## prs1 Putative proline--tRNA ligase C19C7.06 in Schizosaccharomyces pombe

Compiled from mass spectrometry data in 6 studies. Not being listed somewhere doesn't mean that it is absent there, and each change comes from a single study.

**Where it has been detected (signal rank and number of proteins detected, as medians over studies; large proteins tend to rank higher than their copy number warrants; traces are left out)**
• cultured cells  #180 of 1800 (4 studies, 27 to 200)

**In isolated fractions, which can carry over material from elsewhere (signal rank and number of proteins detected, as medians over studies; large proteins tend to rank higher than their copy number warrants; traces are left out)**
• cultured cells, culture medium  #240 of 2800 (1 study)

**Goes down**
• phosphate-free medium for 4 h vs before starvation, in Schizosaccharomyces pombe whole-cell lysates: 1.4x
• phosphate-free medium for 8 h vs before starvation, in Schizosaccharomyces pombe whole-cell lysates: 1.8x
• phosphate-free medium for 12 h vs before starvation, in Schizosaccharomyces pombe whole-cell lysates: 2x
• phosphate-free medium for 24 h vs before starvation, in Schizosaccharomyces pombe whole-cell lysates: 2.3x